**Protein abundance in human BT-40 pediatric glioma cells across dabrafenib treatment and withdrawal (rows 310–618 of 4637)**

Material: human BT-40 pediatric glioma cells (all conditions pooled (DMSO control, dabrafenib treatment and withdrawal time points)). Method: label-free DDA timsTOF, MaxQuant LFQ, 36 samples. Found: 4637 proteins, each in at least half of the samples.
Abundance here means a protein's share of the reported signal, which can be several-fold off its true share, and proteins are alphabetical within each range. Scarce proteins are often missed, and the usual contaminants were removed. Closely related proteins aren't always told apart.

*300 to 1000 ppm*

| gene | protein name |
| --- | --- |
| ABCE1 | ATP-binding cassette sub-family E member 1 |
| ACLY | ATP-citrate synthase |
| ACSL3 | Fatty acid CoA ligase Acsl3 |
| ACTR1A | Alpha-centractin |
| ACTR2 | Actin-related protein 2 |
| ADAR | Double-stranded RNA-specific adenosine deaminase |
| AHNAK2 | Protein AHNAK2 |
| AK2 | Adenylate kinase 2, mitochondrial |
| AKR1A1 | Aldo-keto reductase family 1 member A1 |
| AKR1B1 | Aldo-keto reductase family 1 member B1 |
| ANP32B | Acidic leucine-rich nuclear phosphoprotein 32 family member B |
| ANXA11 | Annexin A11 |
| ARCN1 | Coatomer subunit delta |
| ARF1/ARF3 | ADP-ribosylation factor 1 |
| ARPC3 | Actin-related protein 2/3 complex subunit 3 |
| ASNS | Asparagine synthetase [glutamine-hydrolyzing] |
| ASPH | Aspartyl/asparaginyl beta-hydroxylase |
| ATL3 | Atlastin-3 |
| ATP2A2 | Sarcoplasmic/endoplasmic reticulum calcium ATPase 2 |
| ATP5F1C | ATP synthase F(1) complex subunit gamma, mitochondrial |
| ATP5MK | ATP synthase F(0) complex subunit k, mitochondrial |
| ATP5PB | ATP synthase peripheral stalk subunit b, mitochondrial |
| ATP5PF | ATP synthase peripheral stalk subunit F6, mitochondrial |
| ATP5PO | ATP synthase peripheral stalk subunit OSCP, mitochondrial |
| BANF1 | Barrier-to-autointegration factor |
| BLVRB | Flavin reductase (NADPH) |
| BSG | Basigin |
| BZW1 | eIF5-mimic protein 2 |
| CACYBP | Calcyclin-binding protein |
| CAPN2 | Calpain-2 catalytic subunit |
| CAPNS1 | Calpain small subunit 1 |
| CAPRIN1 | Caprin-1 |
| CARHSP1 | Calcium-regulated heat-stable protein 1 |
| CAST | Calpastatin |
| CBX5 | Chromobox protein homolog 5 |
| CCT6A | T-complex protein 1 subunit zeta |
| CD93 | Complement component C1q receptor |
| CKAP4 | Cytoskeleton-associated protein 4 |
| CLPP | ATP-dependent Clp protease proteolytic subunit, mitochondrial |
| CMBL | Carboxymethylenebutenolidase homolog |
| CMPK1 | UMP-CMP kinase |
| CNPY2 | Protein canopy homolog 2 |
| COL1A1 | Collagen alpha-1(I) chain |
| COL1A2 | Collagen alpha-2(I) chain |
| COL6A1 | Collagen alpha-1(VI) chain |
| COMT | Catechol O-methyltransferase |
| COPB1 | Coatomer subunit beta |
| COTL1 | Coactosin-like protein |
| COX5A | Cytochrome c oxidase subunit 5A, mitochondrial |
| CPSF6 | Cleavage and polyadenylation specificity factor subunit 6 |
| CRYZ | Quinone oxidoreductase |
| CS | Citrate synthase, mitochondrial |
| CTSC | Dipeptidyl peptidase 1 |
| CTTN | Src substrate cortactin |
| CYB5R2 | NADH-cytochrome b5 reductase 2 |
| CYCS | Cytochrome c |
| DARS1 | Aspartate--tRNA ligase, cytoplasmic |
| DAZAP1 | DAZ-associated protein 1 |
| DCTN2 | Dynactin subunit 2 |
| DDT/DDTL | D-dopachrome decarboxylase |
| DDX3X | ATP-dependent RNA helicase DDX3X |
| DECR1 | 2,4-dienoyl-CoA reductase [(3E)-enoyl-CoA-producing], mitochondrial |
| DENR | Density-regulated protein |
| DLD | Dihydrolipoyl dehydrogenase, mitochondrial |
| DLST | Dihydrolipoyllysine-residue succinyltransferase component of 2-oxoglutarate dehydrogenase complex, mitochondrial |
| DNAJB11 | DnaJ homolog subfamily B member 11 |
| DNM2 | Dynamin-2 |
| EFHD2 | EF-hand domain-containing protein D2 |
| EIF2S2 | Eukaryotic translation initiation factor 2 subunit 2 |
| EIF2S3/EIF2S3B | Eukaryotic translation initiation factor 2 subunit 3 |
| EIF3A | Eukaryotic translation initiation factor 3 subunit A |
| EIF3B | Eukaryotic translation initiation factor 3 subunit B |
| EIF3H | Eukaryotic translation initiation factor 3 subunit H |
| EIF3I | Eukaryotic translation initiation factor 3 subunit I |
| EIF4E | Eukaryotic translation initiation factor 4E |
| EIF4G1 | Eukaryotic translation initiation factor 4 gamma 1 |
| EIF4H | Eukaryotic translation initiation factor 4H |
| ELAVL1 | ELAV-like protein 1 |
| EMILIN1 | EMILIN-1 |
| EPRS1 | Bifunctional glutamate/proline--tRNA ligase |
| ERO1A | ERO1-like protein alpha |
| ETFB | Electron transfer flavoprotein subunit beta |
| EWSR1 | RNA-binding protein EWS |
| FDPS | Farnesyl pyrophosphate synthase |
| FH | Fumarate hydratase, mitochondrial |
| FKBP1A | Peptidyl-prolyl cis-trans isomerase FKBP1A |
| FKBP3 | Peptidyl-prolyl cis-trans isomerase FKBP3 |
| FKBP4 | Peptidyl-prolyl cis-trans isomerase FKBP4 |
| FUBP1 | Far upstream element-binding protein 1 |
| FUBP3 | Far upstream element-binding protein 3 |
| GET3 | ATPase GET3 |
| GFPT2 | Glutamine--fructose-6-phosphate aminotransferase [isomerizing] 2 |
| GLUD1/GLUD2 | Glutamate dehydrogenase 1, mitochondrial |
| GNAI3 | Guanine nucleotide-binding protein G(i) subunit alpha-3 |
| GNB1 | Guanine nucleotide-binding protein G(I)/G(S)/G(T) subunit beta-1 |
| GNG12 | Guanine nucleotide-binding protein G(I)/G(S)/G(O) subunit gamma-12 |
| GOT1 | Aspartate aminotransferase, cytoplasmic |
| GOT2 | Aspartate aminotransferase, mitochondrial |
| GPI | Glucose-6-phosphate isomerase |
| HADHA | Trifunctional enzyme subunit alpha, mitochondrial |
| HADHB | Trifunctional enzyme subunit beta, mitochondrial |
| HDGFL2 | Hepatoma-derived growth factor-related protein 2 |
| HINT1 | Adenosine 5'-monophosphoramidase HINT1 |
| HLA-A | HLA class I histocompatibility antigen, A alpha chain |
| HLA-C | HLA class I histocompatibility antigen, C alpha chain |
| HNRNPA0 | Heterogeneous nuclear ribonucleoprotein A0 |
| HNRNPAB | Heterogeneous nuclear ribonucleoprotein A/B |
| HNRNPDL | Heterogeneous nuclear ribonucleoprotein D-like |
| HNRNPH2 | Heterogeneous nuclear ribonucleoprotein H2 |
| HSD17B10 | 3-hydroxyacyl-CoA dehydrogenase type-2 |
| HSD17B4 | Peroxisomal multifunctional enzyme type 2 |
| HSPA4 | Heat shock 70 kDa protein 4 |
| HSPG2 | Basement membrane-specific heparan sulfate proteoglycan core protein |
| HSPH1 | Heat shock protein 105 kDa |
| IARS1 | Isoleucine--tRNA ligase, cytoplasmic |
| IDH1 | Isocitrate dehydrogenase [NADP] cytoplasmic |
| IFIT1 | Antiviral innate immune response effector IFIT1 |
| IGF2BP1 | Insulin-like growth factor 2 mRNA-binding protein 1 |
| IGF2BP2 | Insulin-like growth factor 2 mRNA-binding protein 2 |
| IMMT | MICOS complex subunit MIC60 |
| IMPDH2 | Inosine-5'-monophosphate dehydrogenase 2 |
| IPO5 | Importin-5 |
| IRF2BP2 | Interferon regulatory factor 2-binding protein 2 |
| ITGA5 | Integrin alpha-5 |
| ITGA6 | Integrin alpha-6 |
| ITGB1 | Integrin beta-1 |
| KCNMA1 | Calcium-activated potassium channel subunit alpha-1 |
| KHDRBS1 | KH domain-containing, RNA-binding, signal transduction-associated protein 1 |
| KPNA4 | Importin subunit alpha-3 |
| KPNB1 | Importin subunit beta-1 |
| LAMB1 | Laminin subunit beta-1 |
| LAP3 | Cytosol aminopeptidase |
| LENG8 | Leukocyte receptor cluster member 8 |
| LMAN1 | Protein ERGIC-53 |
| LRPPRC | Leucine-rich PPR motif-containing protein, mitochondrial |
| LRRC59 | Leucine-rich repeat-containing protein 59 |
| MACROH2A1 | Core histone macro-H2A.1 |
| MANF | Mesencephalic astrocyte-derived neurotrophic factor |
| MAPRE1 | Microtubule-associated protein RP/EB family member 1 |
| MAT2A | S-adenosylmethionine synthase isoform type-2 |
| MAT2B | Methionine adenosyltransferase 2 subunit beta |
| MCTS1 | Malignant T-cell-amplified sequence 1 |
| MESD | LRP chaperone MESD |
| MTCH2 | Mitochondrial carrier homolog 2 |
| MTHFD1 | C-1-tetrahydrofolate synthase, cytoplasmic |
| MVP | Major vault protein |
| MYDGF | Myeloid-derived growth factor |
| MYL1/MYL3 | Myosin light chain 1/3, skeletal muscle isoform |
| MYL12A/MYL12B | Myosin regulatory light chain 12A |
| MYOF | Myoferlin |
| NAMPT | Nicotinamide phosphoribosyltransferase |
| NARS1 | Asparagine--tRNA ligase, cytoplasmic |
| NASP | Nuclear autoantigenic sperm protein |
| NCAM1 | Neural cell adhesion molecule 1 |
| NDUFA13 | NADH dehydrogenase [ubiquinone] 1 alpha subcomplex subunit 13 |
| NDUFS2 | NADH dehydrogenase [ubiquinone] iron-sulfur protein 2, mitochondrial |
| NES | Nestin |
| NOP58 | Nucleolar protein 58 |
| NT5E | 5'-nucleotidase |
| NUDT21 | Cleavage and polyadenylation specificity factor subunit 5 |
| NUMA1 | Nuclear mitotic apparatus protein 1 |
| NUTF2 | Nuclear transport factor 2 |
| OAS2 | 2'-5'-oligoadenylate synthase 2 |
| OCIAD2 | OCIA domain-containing protein 2 |
| OSTF1 | Osteoclast-stimulating factor 1 |
| P4HA1 | Prolyl 4-hydroxylase subunit alpha-1 |
| PA2G4 | Proliferation-associated protein 2G4 |
| PAICS | Bifunctional phosphoribosylaminoimidazole carboxylase/phosphoribosylaminoimidazole succinocarboxamide synthetase |
| PAK2 | Serine/threonine-protein kinase PAK 2 |
| PARP1 | Poly [ADP-ribose] polymerase 1 |
| PCBP2 | Poly(rC)-binding protein 2 |
| PCNA | Proliferating cell nuclear antigen |
| PDLIM1 | PDZ and LIM domain protein 1 |
| PFKP | ATP-dependent 6-phosphofructokinase, platelet type |
| PGAP1 | GPI inositol-deacylase |
| PGLS | 6-phosphogluconolactonase |
| PGRMC2 | Membrane-associated progesterone receptor component 2 |
| PHGDH | D-3-phosphoglycerate dehydrogenase |
| PLAUR | Urokinase plasminogen activator surface receptor |
| PLS3 | Plastin-3 |
| PON2 | Serum paraoxonase/arylesterase 2 |
| PRDX4 | Peroxiredoxin-4 |
| PRDX5 | Peroxiredoxin-5, mitochondrial |
| PRKAR1A | cAMP-dependent protein kinase type I-alpha regulatory subunit |
| PRKDC | DNA-dependent protein kinase catalytic subunit |
| PRMT1 | Protein arginine N-methyltransferase 1 |
| PSAP | Prosaposin |
| PSMA1 | Proteasome subunit alpha type-1 |
| PSMA3 | Proteasome subunit alpha type-3 |
| PSMB3 | Proteasome subunit beta type-3 |
| PSMC1 | 26S proteasome regulatory subunit 4 |
| PSMC3 | 26S proteasome regulatory subunit 6A |
| PSMC5 | 26S proteasome regulatory subunit 8 |
| PSMC6 | 26S proteasome regulatory subunit 10B |
| PSMD11 | 26S proteasome non-ATPase regulatory subunit 11 |
| PSMD6 | 26S proteasome non-ATPase regulatory subunit 6 |
| PSMD7 | 26S proteasome non-ATPase regulatory subunit 7 |
| PSPC1 | Paraspeckle component 1 |
| PTGES3 | Prostaglandin E synthase 3 |
| PURA | Transcriptional activator protein Pur-alpha |
| RAB11B | Ras-related protein Rab-11B |
| RAB1B/RAB1C | Ras-related protein Rab-1B |
| RAB6A | Ras-related protein Rab-6A |
| RAB7A | Ras-related protein Rab-7a |
| RAC1 | Ras-related C3 botulinum toxin substrate 1 |
| RACK1 | Small ribosomal subunit protein RACK1 |
| RAD23B | UV excision repair protein RAD23 homolog B |
| RARS1 | Arginine--tRNA ligase, cytoplasmic |
| RBBP4 | Histone-binding protein RBBP4 |
| RBM14 | RNA-binding protein 14 |
| RBM8A | RNA-binding protein 8A |
| RHOA | Transforming protein RhoA |
| RHOC | Rho-related GTP-binding protein RhoC |
| RO60 | RNA-binding protein RO60 |
| RPL10 | Large ribosomal subunit protein uL16 |
| RPL12 | Large ribosomal subunit protein uL11 |
| RPL13 | Large ribosomal subunit protein eL13 |
| RPL13A | Large ribosomal subunit protein uL13 |
| RPL18A | Large ribosomal subunit protein eL20 |
| RPL19 | Large ribosomal subunit protein eL19 |
| RPL23 | Large ribosomal subunit protein uL14 |
| RPL24 | Large ribosomal subunit protein eL24 |
| RPL26L1 | Ribosomal protein uL24-like |
| RPL27 | Large ribosomal subunit protein eL27 |
| RPL30 | Large ribosomal subunit protein eL30 |
| RPL31 | Large ribosomal subunit protein eL31 |
| RPL36 | Large ribosomal subunit protein eL36 |
| RPL7 | Large ribosomal subunit protein uL30 |
| RPS16 | Small ribosomal subunit protein uS9 |
| RPS18 | Small ribosomal subunit protein uS13 |
| RPS21 | Small ribosomal subunit protein eS21 |
| RPS28 | Small ribosomal subunit protein eS28 |
| RPS5 | Small ribosomal subunit protein uS7 |
| RPS6 | Small ribosomal subunit protein eS6 |
| RPS8 | Small ribosomal subunit protein eS8 |
| RRBP1 | Ribosome-binding protein 1 |
| RTN4 | Reticulon-4 |
| RUVBL2 | RuvB-like 2 |
| S100A11 | Protein S100-A11 |
| S100A13 | Protein S100-A13 |
| SAFB2 | Scaffold attachment factor B2 |
| SARNP | SAP domain-containing ribonucleoprotein |
| SCARB2 | Lysosome membrane protein 2 |
| SCP2 | Sterol carrier protein 2 |
| SCRN1 | Secernin-1 |
| SEC22B | Vesicle-trafficking protein SEC22b |
| SEC31A | Protein transport protein Sec31A |
| SEPTIN11 | Septin-11 |
| SEPTIN2 | Septin-2 |
| SERBP1 | SERPINE1 mRNA-binding protein 1 |
| SET/SETSIP | Protein SET |
| SF3A3 | Splicing factor 3A subunit 3 |
| SFPQ | Splicing factor, proline- and glutamine-rich |
| SLC25A24 | Mitochondrial adenyl nucleotide antiporter SLC25A24 |
| SLC3A2 | Amino acid transporter heavy chain SLC3A2 |
| SLC7A5 | Large neutral amino acids transporter small subunit 1 |
| SND1 | Staphylococcal nuclease domain-containing protein 1 |
| SNRNP70 | U1 small nuclear ribonucleoprotein 70 kDa |
| SNRPB/SNRPN | Small nuclear ribonucleoprotein-associated proteins B and B' |
| SNRPD2 | Small nuclear ribonucleoprotein Sm D2 |
| SNRPG/SNRPGP15 | Small nuclear ribonucleoprotein G |
| SNU13 | NHP2-like protein 1 |
| SPTAN1 | Spectrin alpha chain, non-erythrocytic 1 |
| SPTBN1 | Spectrin beta chain, non-erythrocytic 1 |
| SRP14 | Signal recognition particle 14 kDa protein |
| SRP9 | Signal recognition particle 9 kDa protein |
| SRSF1 | Serine/arginine-rich splicing factor 1 |
| SRSF2 | Serine/arginine-rich splicing factor 2 |
| SRSF5 | Serine/arginine-rich splicing factor 5 |
| SRSF7 | Serine/arginine-rich splicing factor 7 |
| SSB | Lupus La protein |
| SSR4 | Translocon-associated protein subunit delta |
| ST13/ST13P5 | Hsc70-interacting protein |
| STIP1 | Stress-induced-phosphoprotein 1 |
| STRAP | Serine-threonine kinase receptor-associated protein |
| SUCLG1 | Succinate--CoA ligase [ADP/GDP-forming] subunit alpha, mitochondrial |
| SUMO1 | Small ubiquitin-related modifier 1 |
| TAGLN | Transgelin |
| TALDO1 | Transaldolase |
| TMED10 | Transmembrane emp24 domain-containing protein 10 |
| TMED9 | Transmembrane emp24 domain-containing protein 9 |
| TNPO1 | Transportin-1 |
| TNS3 | Tensin-3 |
| TOR1AIP1 | Torsin-1A-interacting protein 1 |
| TP53I3 | Quinone oxidoreductase PIG3 |
| TPD52L2 | Tumor protein D54 |
| TPM2 | Tropomyosin beta chain |
| TPM3 | Tropomyosin alpha-3 chain |
| TPP1 | Tripeptidyl-peptidase 1 |
| TWF2 | Twinfilin-2 |
| TXNDC12 | Thioredoxin domain-containing protein 12 |
| TXNDC17 | Thioredoxin domain-containing protein 17 |
| TXNDC5 | Thioredoxin domain-containing protein 5 |
| U2AF2 | Splicing factor U2AF 65 kDa subunit |
| UAP1 | UDP-N-acetylhexosamine pyrophosphorylase |
| UBE2N/UBE2NL | Ubiquitin-conjugating enzyme E2 N |
| UQCRB | Cytochrome b-c1 complex subunit 7 |
| UQCRC1 | Cytochrome b-c1 complex subunit 1, mitochondrial |
| UQCRC2 | Cytochrome b-c1 complex subunit 2, mitochondrial |
| UQCRH | Cytochrome b-c1 complex subunit 6, mitochondrial |
| USP5 | Ubiquitin carboxyl-terminal hydrolase 5 |
| VAPA | Vesicle-associated membrane protein-associated protein A |
| VARS1 | Valine--tRNA ligase |
| VAT1 | Synaptic vesicle membrane protein VAT-1 homolog |
| VPS35 | Vacuolar protein sorting-associated protein 35 |
| VPS45 | Vacuolar protein sorting-associated protein 45 |
| YARS1 | Tyrosine--tRNA ligase, cytoplasmic |
| YWHAG | 14-3-3 protein gamma |
| ZYX | Zyxin |